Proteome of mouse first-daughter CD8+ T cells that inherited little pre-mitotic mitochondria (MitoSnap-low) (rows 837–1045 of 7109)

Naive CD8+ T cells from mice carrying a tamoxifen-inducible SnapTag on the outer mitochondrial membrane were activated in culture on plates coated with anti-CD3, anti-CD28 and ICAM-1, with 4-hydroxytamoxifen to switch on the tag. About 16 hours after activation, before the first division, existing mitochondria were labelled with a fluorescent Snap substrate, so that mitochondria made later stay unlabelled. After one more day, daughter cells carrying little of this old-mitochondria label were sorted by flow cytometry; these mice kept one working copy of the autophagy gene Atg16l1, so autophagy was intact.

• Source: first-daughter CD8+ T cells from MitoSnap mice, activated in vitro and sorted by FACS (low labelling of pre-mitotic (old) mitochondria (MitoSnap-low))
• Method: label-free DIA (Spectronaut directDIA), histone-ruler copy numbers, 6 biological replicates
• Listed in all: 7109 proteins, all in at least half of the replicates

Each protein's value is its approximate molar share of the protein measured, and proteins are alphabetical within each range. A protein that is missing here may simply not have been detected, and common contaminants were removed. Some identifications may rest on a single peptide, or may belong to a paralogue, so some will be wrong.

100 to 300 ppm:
• Akr1a1, Aldo-keto reductase family 1 member A1
• Arcn1, Coatomer subunit delta
• Blvra, Biliverdin reductase A
• Brix1, Ribosome biogenesis protein BRX1 homolog
• Bsg, Basigin
• Btf3l4, Transcription factor BTF3 homolog 4
• Cand1, Cullin-associated NEDD8-dissociated protein 1
• Capg, Macrophage-capping protein
• Casp8, Caspase-8
• Cd5, T-cell surface glycoprotein CD5
• Cd8b, T-cell surface glycoprotein CD8 beta chain
• Clns1a, Methylosome subunit pICln
• Copa, Coatomer subunit alpha
• Copb2, Coatomer subunit beta'
• Csk, Tyrosine-protein kinase CSK
• Csrp1, Cysteine and glycine-rich protein 1
• Dazap1, DAZ-associated protein 1
• Ddb1, DNA damage-binding protein 1
• Dennd10, DENN domain-containing protein 10
• Drg2, Developmentally-regulated GTP-binding protein 2
• Eif4g2, Eukaryotic translation initiation factor 4 gamma 2
• Eno2, Gamma-enolase
• Ero1a, ERO1-like protein alpha
• Fkbp2, Peptidyl-prolyl cis-trans isomerase FKBP2
• Gabarapl2, Gamma-aminobutyric acid receptor-associated protein-like 2
• Gnl3, Guanine nucleotide-binding protein-like 3
• Gnpnat1, Glucosamine 6-phosphate N-acetyltransferase
• Gsto1, Glutathione S-transferase omega-1
• Hadha, Trifunctional enzyme subunit alpha, mitochondrial
• Hat1, Histone acetyltransferase type B catalytic subunit
• Hdac2, Histone deacetylase 2
• Hk2, Hexokinase-2
• Hm13, Signal peptide peptidase
• Hspa14, Heat shock 70 kDa protein 14
• Imp3, U3 small nucleolar ribonucleoprotein protein IMP3
• Kpna3, Importin subunit alpha-4
• Map2k1, Dual specificity mitogen-activated protein kinase kinase 1
• Mcts1, Malignant T-cell-amplified sequence 1
• Mogs, Mannosyl-oligosaccharide glucosidase
• Myo1g, Unconventional myosin-Ig
• Napa, Alpha-soluble NSF attachment protein
• Nat10, RNA cytidine acetyltransferase
• Nup93, Nuclear pore complex protein Nup93
• Oxct1, Succinyl-CoA:3-ketoacid coenzyme A transferase 1, mitochondrial
• Pbdc1, Protein PBDC1
• Pfas, Phosphoribosylformylglycinamidine synthase
• Phf5a, PHD finger-like domain-containing protein 5A
• Phpt1, 14 kDa phosphohistidine phosphatase
• Polr2e, DNA-directed RNA polymerases I, II, and III subunit RPABC1
• Polr2h, DNA-directed RNA polymerases I, II, and III subunit RPABC3
• Ppif, Peptidyl-prolyl cis-trans isomerase F, mitochondrial
• Ppil1, Peptidyl-prolyl cis-trans isomerase-like 1
• Ppp1ca, Serine/threonine-protein phosphatase PP1-alpha catalytic subunit
• Ppp1r7, Protein phosphatase 1 regulatory subunit 7
• Psmd8, 26S proteasome non-ATPase regulatory subunit 8
• Qars1, Glutamine--tRNA ligase
• Rab1b, Ras-related protein Rab-1B
• Rab21, Ras-related protein Rab-21
• Rad23b, UV excision repair protein RAD23 homolog B
• Rfc5, Replication factor C subunit 5
• Riox2, Ribosomal oxygenase 2
• Sash3, SAM and SH3 domain-containing protein 3
• Sbds, Ribosome maturation protein SBDS
• Sdhb, Succinate dehydrogenase [ubiquinone] iron-sulfur subunit, mitochondrial
• Sec22b, Vesicle-trafficking protein SEC22b
• Serpinf1, Pigment epithelium-derived factor
• Sh3bgrl, Adapter Sh3bgrl
• Smu1, WD40 repeat-containing protein SMU1
• Sp110, Sp110 nuclear body protein
• Srp14, Signal recognition particle 14 kDa protein
• Srsf10, Serine/arginine-rich splicing factor 10
• Srsf5, Serine/arginine-rich splicing factor 5
• Surf4, Surfeit locus protein 4
• Tes, Testin
• Tgtp2/Tgtp1, T-cell-specific guanine nucleotide triphosphate-binding protein 2
• Thumpd1, THUMP domain-containing protein 1
• Tpd52l2, Tumor protein D54
• Twf2, Twinfilin-2
• Ubxn1, UBX domain-containing protein 1
• Uqcrb, Cytochrome b-c1 complex subunit 7
• Usp5, Ubiquitin carboxyl-terminal hydrolase 5
• Vapa, Vesicle-associated membrane protein-associated protein A
• Vps29, Vacuolar protein sorting-associated protein 29
• Wdr77, Methylosome protein WDR77

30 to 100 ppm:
• Abcf1, ATP-binding cassette sub-family F member 1
• Acadl, Long-chain specific acyl-CoA dehydrogenase, mitochondrial
• Acat1, Acetyl-CoA acetyltransferase, mitochondrial
• Actl6a, Actin-like protein 6A
• Actr1a, Alpha-centractin
• Adk, Adenosine kinase
• Adrm1, Proteasomal ubiquitin receptor ADRM1
• Ap1m1, AP-1 complex subunit mu-1
• Apobec3, DNA dC->dU-editing enzyme APOBEC-3
• Arl3, ADP-ribosylation factor-like protein 3
• Bcap31, B-cell receptor-associated protein 31
• Bin2, Bridging integrator 2
• Bop1, Ribosome biogenesis protein BOP1
• Bud31, Protein BUD31 homolog
• Cab39, Calcium-binding protein 39
• Capns1, Calpain small subunit 1
• Cars1, Cysteine--tRNA ligase, cytoplasmic
• Cbr1, Carbonyl reductase [NADPH] 1
• Cdk2, Cyclin-dependent kinase 2
• Chd4, Chromodomain-helicase-DNA-binding protein 4
• Cisd1, CDGSH iron-sulfur domain-containing protein 1
• Copb1, Coatomer subunit beta
• Cope, Coatomer subunit epsilon
• Cops4, COP9 signalosome complex subunit 4
• Csde1, Cold shock domain-containing protein E1
• Csnk2a2, Casein kinase II subunit alpha'
• Ctsd, Cathepsin D
• Cyb5r3, NADH-cytochrome b5 reductase 3
• Dapl1, Death-associated protein-like 1
• Ddx19a, ATP-dependent RNA helicase DDX19A
• Ddx27, Probable ATP-dependent RNA helicase DDX27
• Ddx47, Probable ATP-dependent RNA helicase DDX47
• Dlst, Dihydrolipoyllysine-residue succinyltransferase component of 2-oxoglutarate dehydrogenase complex, mitochondrial
• Dnajc2, DnaJ homolog subfamily C member 2
• Dnajc7, DnaJ homolog subfamily C member 7
• Dpp3, Dipeptidyl peptidase 3
• Dync1h1, Cytoplasmic dynein 1 heavy chain 1
• Ebna1bp2, Probable rRNA-processing protein EBP2
• Eif2b1, Translation initiation factor eIF2B subunit alpha
• Erap1, Endoplasmic reticulum aminopeptidase 1
• Erp44, Endoplasmic reticulum resident protein 44
• Evl, Ena/VASP-like protein
• Ewsr1, RNA-binding protein EWS
• Exosc3, Exosome complex component RRP40
• Exosc4, Exosome complex component RRP41
• Exosc8, Exosome complex component RRP43
• Gls, Glutaminase kidney isoform, mitochondrial
• Gsn, Gelsolin
• Gstt2, Glutathione S-transferase theta-2
• Gtf2f2, General transcription factor IIF subunit 2
• Hmox2, Heme oxygenase 2
• Hsd17b10, 3-hydroxyacyl-CoA dehydrogenase type-2
• Hsd17b12, Very-long-chain 3-oxoacyl-CoA reductase
• Immt, MICOS complex subunit Mic60
• Imp4, U3 small nucleolar ribonucleoprotein protein IMP4
• Inhca, Inhibitor of carbonic anhydrase
• Isyna1, Inositol-3-phosphate synthase 1
• Kcnab2, Voltage-gated potassium channel subunit beta-2
• Lasp1, LIM and SH3 domain protein 1
• Lmnb2, Lamin-B2
• Lsm12, Protein LSM12
• Lypla1, Acyl-protein thioesterase 1
• Mrpl12, Large ribosomal subunit protein bL12m
• Mrps16, Small ribosomal subunit protein bS16m
• Msto1, Protein misato homolog 1
• Naca, Nascent polypeptide-associated complex subunit alpha, muscle-specific form
• Nap1l4, Nucleosome assembly protein 1-like 4
• Ndufb1, NADH dehydrogenase [ubiquinone] 1 beta subcomplex subunit 1
• Nfkb1, Nuclear factor NF-kappa-B p105 subunit
• Nfkb2, Nuclear factor NF-kappa-B p100 subunit
• Nudcd2, NudC domain-containing protein 2
• Pdcd6ip, Programmed cell death 6-interacting protein
• Pes1, Pescadillo homolog
• Pfdn1, Prefoldin subunit 1
• Pgm1, Phosphoglucomutase-1
• Pgrmc1, Membrane-associated progesterone receptor component 1
• Pitpna, Phosphatidylinositol transfer protein alpha isoform
• Pmm2, Phosphomannomutase 2
• Ppm1g, Protein phosphatase 1G
• Ppp2r2a, Serine/threonine-protein phosphatase 2A 55 kDa regulatory subunit B alpha isoform
• Prmt5, Protein arginine N-methyltransferase 5
• Psmb10, Proteasome subunit beta type-10
• Psmb9, Proteasome subunit beta type-9
• Ptrh2, Peptidyl-tRNA hydrolase 2, mitochondrial
• Pym1, Partner of Y14 and mago
• Qdpr, Dihydropteridine reductase
• Rab27a, Ras-related protein Rab-27A
• Rab6a, Ras-related protein Rab-6A
• Rae1, mRNA export factor
• Raver1, Ribonucleoprotein PTB-binding 1
• Rfc3, Replication factor C subunit 3
• Rhoa, Transforming protein RhoA
• Rpa2, Replication protein A 32 kDa subunit
• Rpl7l1, Large ribosomal subunit protein uL30-like 1
• Rps19bp1, Active regulator of SIRT1
• Rras2, Ras-related protein R-Ras2
• Rrp9, U3 small nucleolar RNA-interacting protein 2
• Rsu1, Ras suppressor protein 1
• Rtn3, Reticulon-3
• Sar1a, Small COPII coat GTPase SAR1A
• Sh3kbp1, SH3 domain-containing kinase-binding protein 1
• Skic8, Superkiller complex protein 8
• Slx9, Ribosome biogenesis protein SLX9 homolog
• Snrpb2, U2 small nuclear ribonucleoprotein B''
• Snw1, SNW domain-containing protein 1
• Spr, Sepiapterin reductase
• Srprb, Signal recognition particle receptor subunit beta
• Stat5b, Signal transducer and activator of transcription 5B
• Stk26, Serine/threonine-protein kinase 26
• Stoml2, Stomatin-like protein 2, mitochondrial
• Strn4, Striatin-4
• Tap1, Antigen peptide transporter 1
• Tcof1, Treacle protein
• Tecr, Very-long-chain enoyl-CoA reductase
• Thrap3, Thyroid hormone receptor-associated protein 3
• Tmed5, Transmembrane emp24 domain-containing protein 5
• Tmod3, Tropomodulin-3
• Tnpo1, Transportin-1
• Tomm40, Mitochondrial import receptor subunit TOM40 homolog
• Ubtf, Nucleolar transcription factor 1
• Upf1, Regulator of nonsense transcripts 1
• Vrk1, Serine/threonine-protein kinase VRK1
• Was, Actin nucleation-promoting factor WAS
• Wdr12, Ribosome biogenesis protein WDR12
• Zap70, Tyrosine-protein kinase ZAP-70